== T-complex protein 1 subunit gamma (NP_001231109.1) in Sus scrofa ==

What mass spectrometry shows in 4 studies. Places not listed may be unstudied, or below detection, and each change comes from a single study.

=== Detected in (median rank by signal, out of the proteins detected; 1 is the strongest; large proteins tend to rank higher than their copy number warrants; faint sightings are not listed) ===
- skeletal muscle (thigh) — no. 310 of 1700 (1 study)
- muscle satellite cells — no. 390 of 2700 (1 study)
- heart — no. 320 of 1700 (1 study)
- skeletal muscle (upper arm) — no. 320 of 1600 (1 study)
- skeletal muscle — no. 350 of 1800 (2 studies, 320 to 380)
- biceps femoris muscle — no. 350 of 910 (1 study)
- triceps brachii muscle — no. 360 of 950 (1 study)
- maxillary alveolar bone — no. 260 of 430 (1 study)
- mandibular alveolar bone — no. 260 of 400 (1 study)

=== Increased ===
- DMD exon 52 deletion vs wild type, 4 months old, in skeletal muscle of domestic pigs: 2.9× (n=4)